**ZMO1602 (Acyl-CoA:diacylglycerol acyltransferase), Zymomonas mobilis**

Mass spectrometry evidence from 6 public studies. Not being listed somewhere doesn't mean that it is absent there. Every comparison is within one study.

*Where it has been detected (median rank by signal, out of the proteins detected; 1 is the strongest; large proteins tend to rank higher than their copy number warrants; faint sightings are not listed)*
cultured cells	no. 770 of 1600 (5 studies, 520 to 960)

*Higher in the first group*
cellobiose-adapted growth vs glucose growth [cell pellets of Zymomonas mobilis ZM4 expressing Caulobacter crescentus glycosyl hydrolase GH3]: 3.4x (n=3)
cellobiose-adapted growth vs glucose growth [extracellular fraction (culture supernatant) of Zymomonas mobilis ZM4 expressing Caulobacter crescentus glycosyl hydrolase GH3]: 1.9x (n=3)
6 h vs first sample during ammonium-limited shift to N2 fixation [anaerobic minimal-medium cultures of Zymomonas mobilis ZM4 grown on glucose]: 2x (n=3)
0.1 M isobutanol vs untreated minimal medium [Zymomonas mobilis ZM4 cultures grown anaerobically]: 1.5x (n=4)
0.15 M isobutanol vs untreated minimal medium [Zymomonas mobilis ZM4 cultures grown anaerobically]: 1.7x (n=4)

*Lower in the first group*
50% hydrolysate vs minimal medium [Zymomonas mobilis ZM4 cultures grown anaerobically]: 1.6x (n=3)